Protein furry homolog (FRY), Homo sapiens

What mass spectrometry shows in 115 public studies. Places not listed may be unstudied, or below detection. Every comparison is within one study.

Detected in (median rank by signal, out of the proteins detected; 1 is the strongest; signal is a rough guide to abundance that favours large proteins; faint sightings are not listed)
* femoral artery: rank 250 of 3600 (1 study)
* THP-1 macrophages (Homo sapiens with Vaccinia virus): rank 1300 of 7200 (1 study)
* heart left ventricle: rank 1300 of 5500 (3 studies, 590 to 1600)
* hCMEC/D3 cells: rank 1000 of 3200 (1 study)
* pancreatic islets: rank 1700 of 6900 (1 study)
* left ventricle: rank 1800 of 5600 (4 studies, 550 to 2500)
* liver metastasis: rank 2000 of 7000 (1 study)
* THP-1 macrophages: rank 2000 of 6300 (2 studies, 1200 to 2700)
* exocrine pancreas: rank 2100 of 6700 (1 study)
* iPSC-derived neurons: rank 2200 of 6800 (4 studies, 880 to 2600)
* brain: rank 2100 of 6300 (1 study)
* EOL-1 cells: rank 2300 of 5900 (1 study)
* Purkinje cells: rank 1800 of 3400 (1 study)
* blood neutrophils: rank 1900 of 4000 (2 studies, 1600 to 2300)
* iPSC-derived cortical neurons: rank 2100 of 4600 (1 study)
* prefrontal cortex: rank 2800 of 8500 (1 study)
* cerebellum: rank 1900 of 3500 (2 studies, 1300 to 2400)
* occipital artery: rank 2000 of 4200 (1 study)
* esophagus: rank 1800 of 3400 (1 study)
* blood platelets: rank 2000 of 3700 (2 studies, 1800 to 2100)
* Ewing sarcoma cells: rank 2900 of 7300 (1 study)
* stem cell-derived cardiomyocyte aggregates: rank 2200 of 4000 (1 study)
* SW620 cells: rank 3000 of 6800 (1 study)
* white matter: rank 3000 of 6900 (1 study)
* temporal artery: rank 2300 of 4200 (1 study)
* left atrium: rank 2700 of 5300 (1 study)
* articular chondrocytes: rank 3100 of 7200 (1 study)
* interventricular septum: rank 2700 of 5400 (1 study)
* THP-1 cells: rank 2800 of 5500 (6 studies, 1300 to 4400)
* foreskin fibroblasts: rank 3600 of 9000 (1 study)
* bone marrow mesenchymal stromal cells: rank 2900 of 5800 (1 study)
* HepG2 cells: rank 3200 of 6700 (3 studies, 2500 to 4700)
* HFFF-TERT fibroblasts (Homo sapiens with Human betaherpesvirus 5): rank 3400 of 7800 (1 study)
* perirhinal cortex: rank 2700 of 4900 (1 study)
* hippocampus: rank 2800 of 5000 (2 studies, 2600 to 3000)
* ML-2 cells: rank 3000 of 5800 (1 study)
* embryonic stem cells: rank 3900 of 9000 (1 study)
* skin fibroblasts: rank 2500 of 3500 (1 study)
* CA1 region of hippocampus: rank 3000 of 5300 (1 study)
* Mono-Mac-6 cells: rank 3300 of 6000 (1 study)
* right atrium: rank 3100 of 5200 (2 studies, 2900 to 3200)
* temporal cortex: rank 3000 of 4800 (2 studies, 2800 to 3100)
* KG-1 cells: rank 3400 of 6000 (1 study)
* embryoid bodies: rank 4100 of 9000 (1 study)
* MOLM-13 cells: rank 3800 of 7600 (2 studies, 2600 to 5000)
* Merkel cell carcinoma xenograft tumor (Homo sapiens with Mus musculus): rank 4500 of 11000 (1 study)
* hepatic stellate cells: rank 3600 of 6400 (1 study)
* iPSC-derived neural cells: rank 4100 of 8300 (1 study)
* entorhinal cortex: rank 3100 of 4800 (1 study)
* liver: rank 3100 of 4700 (2 studies, 3000 to 3200)
* induced neurons: rank 4000 of 7600 (3 studies, 2300 to 4000)
* THP-1 cells (Homo sapiens with Semliki Forest virus): rank 3200 of 4900 (1 study)
* MV4-11 cells: rank 3700 of 6700 (3 studies, 3600 to 5300)
* dentate gyrus: rank 3200 of 4900 (1 study)
* AML cells: rank 3600 of 6000 (1 study)
* myocardium: rank 3600 of 6000 (1 study)
* OCI-AML2 cells: rank 3600 of 6100 (1 study)
* OCI-AML3 cells: rank 3700 of 6000 (1 study)
* hippocampal graft (Homo sapiens with Mus musculus): rank 4100 of 7600 (1 study)
* HaCaT cells: rank 4300 of 8400 (1 study)
* medulloblastoma: rank 4300 of 8200 (1 study)
* hESC-derived organoids: rank 4000 of 7200 (1 study)
* synovial fibroblasts: rank 3700 of 6000 (1 study)
* medulloblastoma tumor: rank 4400 of 8300 (1 study)
* cerebral cortex: rank 3600 of 5500 (2 studies, 3500 to 3700)
* hepatocytes: rank 3500 of 5100 (1 study)
* A549 cells: rank 4400 of 7700 (2 studies, 4200 to 4500)
* placenta barrier model: rank 4200 of 7000 (1 study)
* HEL92.1.7 cells: rank 3800 of 5800 (1 study)
* mesangial cells: rank 4200 of 6800 (1 study)
* KG-1a cells: rank 3900 of 6000 (1 study)
* dermal microvascular endothelial cells: rank 4100 of 6500 (1 study)
* melanoma: rank 4300 of 7300 (1 study)
* anterior lens capsule: rank 3800 of 5500 (1 study)
* HT-29 cells: rank 5000 of 9400 (2 studies, 4400 to 5500)
* RKO cells: rank 4500 of 7400 (1 study)
* PC-3 cells: rank 4500 of 7500 (1 study)
* OCI-AML5 cells: rank 4000 of 5900 (1 study)
* iPSC-derived dopaminergic neurons: rank 4900 of 8800 (1 study)
* cardiac organoids: rank 4300 of 6600 (1 study)
* iPSC-derived neuronal cells: rank 4800 of 7600 (1 study)
* SW480 cells: rank 4600 of 6900 (1 study)
* fibroblasts: rank 4600 of 6800 (1 study)
* pancreatic tumor: rank 4900 of 7600 (1 study)
* aortic endothelial cells: rank 5300 of 8600 (1 study)
* cardiac endothelial cells: rank 5200 of 8400 (1 study)
* fibroblasts (Homo sapiens with Human betaherpesvirus 5): rank 4800 of 6900 (1 study)
* U-87 MG cells: rank 4900 of 7400 (1 study)
* pancreatic neuroendocrine neoplasm: rank 4900 of 7000 (1 study)
* GAMG cells: rank 5100 of 7400 (1 study)
* MCF7 cells: rank 5400 of 8300 (1 study)
* HUVEC: rank 5700 of 8900 (2 studies, 4900 to 6400)
* endothelial colony forming cells: rank 5600 of 8300 (1 study)
* lymphoma cell lines: rank 6000 of 9100 (1 study)
* kidney endothelial cells: rank 5900 of 8500 (1 study)
* 1321N1 cells: rank 7400 of 11000 (1 study)
* Huh7 cells: rank 7400 of 11000 (1 study)

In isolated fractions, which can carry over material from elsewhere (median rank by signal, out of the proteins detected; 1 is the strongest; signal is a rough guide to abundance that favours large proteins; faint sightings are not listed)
* MOLM-14 cells, extracellular vesicles: rank 810 of 2800 (1 study)

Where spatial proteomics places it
* cytosol: NCI-H2009 cells, NCI-H727 cells, THP-1 cells

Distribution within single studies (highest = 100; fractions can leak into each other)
* SK-BR-3 cells 100, HCC1937 cells 60, HCC70 cells 52, HCC1569 cells 50, down to MCF7 cells 34
* MM1 cells 100, EOL-1 cells 89, MOLM-13 cells 73, ML-2 cells 53, down to NB4 cells 10
* KARPAS-45 cells 100, MOLT-16 cells 74, MN-60 cells 67, SEM cells 51, down to DND-41 cells 6
* NOMO-1 cells 100, K562 cells 47, MOLM-16 cells 39

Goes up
* 10-week cortical organoids differentiated from human induced pluripotent stem cells vs human induced pluripotent stem cells (UCLiOO017-A-1 line); cortical organoids (IDMA medium) vs undifferentiated iPSCs: quantified only in IDMA organoid (n=3)
* 10-week cortical organoids differentiated from human induced pluripotent stem cells vs human induced pluripotent stem cells (UCLiOO017-A-1 line); cortical organoids (BrainPhys medium) vs undifferentiated iPSCs: quantified only in BrainPhys organoid (n=3)
* cultured human cells (FamB set); Torin plus ATR inhibitor vs Torin alone: 1.7× (n=4)
* human neural stem cells differentiated in culture for 14 days vs human neural stem cells in culture; 14 days of differentiation (PBS) vs undifferentiated: quantified only in PBS (n=3)
* NP-40-insoluble fraction of human IMR90 lung fibroblasts; replicative senescent vs proliferative: 3.2× (n=4)
* NP-40-insoluble fraction of human IMR90 lung fibroblasts; replicative senescent vs proliferative, both ATP-supplemented: 3.7× (n=4)
* proliferative early-passage human IMR90 lung fibroblasts; serum starvation (0.01% FBS, 1 day) vs complete medium: 3× (n=3)
* human IMR90 lung fibroblasts; replicative senescence vs proliferative: 2.8× (n=4)
* human IMR90 lung fibroblasts; replicative senescence vs proliferative, both treated with 8 uM Bortezomib for 4 h: 2.6× (n=4)
* human hiPSC-derived Ngn2-induced neurons vs human hiPSCs; Ngn2-induced neurons (18 days) vs hiPSCs: 7× (n=2)
* H9 human embryonic stem cells differentiating into induced neurons by NGN2 induction; day 1 vs day 0 of neuronal differentiation: 1.9× (n=2)
* H9 human embryonic stem cells differentiating into induced neurons by NGN2 induction; day 2 vs day 0 of neuronal differentiation: 2× (n=2)
* H9 human embryonic stem cells differentiating into induced neurons by NGN2 induction; day 6 vs day 0 of neuronal differentiation: 1.3× (n=2)
* H9 human embryonic stem cells differentiating into induced neurons by NGN2 induction; day 8 vs day 0 of neuronal differentiation: 1.5× (n=2); this study has 2 more such comparisons
* human iPSC-derived cells carrying doxycycline-inducible NGN2, cultured feeder-free; day 7 of neuronal induction vs undifferentiated iPSCs: quantified only in Day 7 neurons (n=3)
* human iPSC-derived cells carrying doxycycline-inducible NGN2, cultured feeder-free; day 14 of neuronal induction vs undifferentiated iPSCs: quantified only in Day 14 neurons (n=3)
* human iPSC-derived cardiomyocytes; day 60 vs day 5 of maturation, wild type: 12× (n=3)
* human iPSC-derived cardiomyocytes; day 60 vs day 5 of maturation, cTnC D65A mutant: 180× (n=3)
* human KOLF2.1J iPSCs differentiated into neurons in culture; day 3 of neuronal differentiation vs undifferentiated iPSCs: 270× (n=5)
* human KOLF2.1J iPSCs differentiated into neurons in culture; day 7 of neuronal differentiation vs undifferentiated iPSCs: 1200× (n=5)
* human KOLF2.1J iPSCs differentiated into neurons in culture; day 10 of neuronal differentiation vs undifferentiated iPSCs: 1800× (n=5)
* human KOLF2.1J iPSCs differentiated into neurons in culture; day 14 of neuronal differentiation vs undifferentiated iPSCs: 2000× (n=5); this study has 2 more such comparisons
* immortalized human KM155C25 skeletal muscle satellite cells; differentiation day 1 (24 h) vs proliferating myoblasts (day -1): 1.3× (n=3)
* immortalized human KM155C25 skeletal muscle satellite cells; differentiation day 2 (48 h) vs proliferating myoblasts (day -1): 2× (n=3)
* immortalized human KM155C25 skeletal muscle satellite cells; differentiation day 3 (72 h) vs proliferating myoblasts (day -1): 2.7× (n=3)
* immortalized human KM155C25 skeletal muscle satellite cells; differentiation day 4 (96 h) vs proliferating myoblasts (day -1): 3.1× (n=3)
* human SH-SY5Y neuroblastoma cells; differentiated vs undifferentiated, wild type: 1.9× (n=3)

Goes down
* human 22Rv1 prostate cancer cells vs human RWPE-1 benign prostate epithelial cells; 22Rv1 prostate cancer cells vs benign RWPE-1 cells, both in MEM: 1.8× (n=3)
* primary human kidney proximal tubular epithelial cells (hTECs) expanded in culture; TGF-β for 48 h (samples labelled tgfb_2ug) vs untreated: 1.3× (n=3)
* human LNCaP prostate cancer cells vs human RWPE-1 benign prostate epithelial cells; LNCaP prostate cancer cells vs benign RWPE-1 cells, both in MEM: 3.3× (n=3)
* lung tissue of non-small cell lung cancer patients; lung tumor vs normal tumor-adjacent tissue: 1.7× (n=25)
* human MKL-1 Merkel cell carcinoma cells; TA shRNA knockdown vs wild type (10 days): 2.2× (n=3)
* human PC3 prostate cancer cells vs human RWPE-1 benign prostate epithelial cells; PC3 prostate cancer cells vs benign RWPE-1 cells, both in MEM: quantified only in RWPE-1 MEM (n=3)
* in vitro differentiated human SGBS adipocytes; 10 µM TBBPS vs DMSO (4 days): 2× (n=4)
* human SH-SY5Y neuroblastoma cells; retinoic acid in 10% FBS for 6 days vs undifferentiated: 1.5× (n=3)
* human UM-Chor1 chordoma cells expressing Cas9; TBXT-inhibiting DARPin D4 vs control DARPin E3_5, both with IGFBP3 knockout: quantified only in IGFBP3 KO (n=3)

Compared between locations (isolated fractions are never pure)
* Homo sapiens; blood outgrowth endothelial cells vs umbilical vein endothelial cells, both untreated: 5.4× lower (n=3)
* Homo sapiens CD4+ T cells; nucleus vs cytosol, resting cells: 4.7× lower (n=3)
* Homo sapiens CD4+ T cells; membrane/organelle fraction vs cytosol, resting cells: 3.9× lower (n=3)

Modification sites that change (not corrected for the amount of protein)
* S1583 phosphorylation (Q5TBA9): human SW-480 colorectal adenocarcinoma cells; LB-100 (4 µM, 12 h) vs untreated: 1.6× lower (n=4)
* S1936 phosphorylation (Q5TBA9): washed blood platelets from healthy adult volunteers; CRP-XL (10 µg/ml, 5 min) vs resting: 1.5× lower (n=5)
* S1936 phosphorylation (Q5TBA9): human cardiac myocytes (HCM) in culture; 10% serum (10 min) vs untreated: 1.5× lower (n=4)
* S1936 phosphorylation (Q5TBA9): human RC-K8 lymphoma cell clones; ZNF217 knockout vs wild type: 1.9× higher (n=4)
* S1940 phosphorylation (Q5TBA9): washed blood platelets from healthy adult volunteers; CRP-XL (10 µg/ml, 5 min) vs resting: 1.3× lower (n=5)
* S1940 phosphorylation (Q5TBA9): human NCI-H358 lung cancer cells; MRTX1257 (24 h) vs DMSO: 1.7× higher (n=4)
* S1940 phosphorylation (Q5TBA9): human NCI-H358 lung cancer cells; MRTX1257 (72 h) vs DMSO: 1.6× higher (n=4)
* S1940 phosphorylation (Q5TBA9): human RC-K8 lymphoma cell clones; ZNF217 knockout vs wild type: 3.1× higher (n=4)
* S1940 phosphorylation (Q5TBA9): human pluripotent stem cells differentiating into cerebral organoids; 8 days vs 0 min of differentiation: 1.5× lower (n=4)
* S1955 phosphorylation (Q5TBA9): washed blood platelets from healthy adult volunteers; CRP-XL (10 µg/ml, 5 min) vs resting: 1.4× lower (n=5)
* S1983 phosphorylation (Q5TBA9): differentiated human SGBS adipocytes at day 12; 2 µM rosiglitazone vs solvent control: 2.3× lower (n=4)
* S1983 phosphorylation (Q5TBA9): differentiated human SGBS adipocytes at day 12 vs human SGBS preadipocytes; differentiated adipocytes (solvent) vs preadipocytes: quantified only in solvent (n=4)
* S2367 phosphorylation (Q5TBA9): human cardiac myocytes (HCM) in culture; 10% serum (10 min) vs untreated: 54× higher (n=4)
* S2411 phosphorylation (Q5TBA9): human cardiac myocytes (HCM) in culture; 10% serum (10 min) vs untreated: 24× higher (n=4)
* S2490 phosphorylation (Q5TBA9): human OVCAR5 ovarian cancer cells; cisplatin for 24 h vs untreated, V5-CT45 cells: 2.2× higher (n=4)
* S2579 phosphorylation (Q5TBA9): washed blood platelets from healthy adult volunteers; CRP-XL (10 µg/ml, 5 min) vs resting: 2.1× higher (n=5)
* S2658 phosphorylation (Q5TBA9): differentiated human SGBS adipocytes at day 12 vs human SGBS preadipocytes; differentiated adipocytes (solvent) vs preadipocytes: 2.8× higher (n=4)
* S2808 phosphorylation (Q5TBA9): human RC-K8 lymphoma cell clones; ZNF217 knockout vs wild type: 2.4× higher (n=4)
* S527 phosphorylation (Q5TBA9): human ML-1 cells; 10% serum (10 min) vs untreated: 9.5× lower (n=4)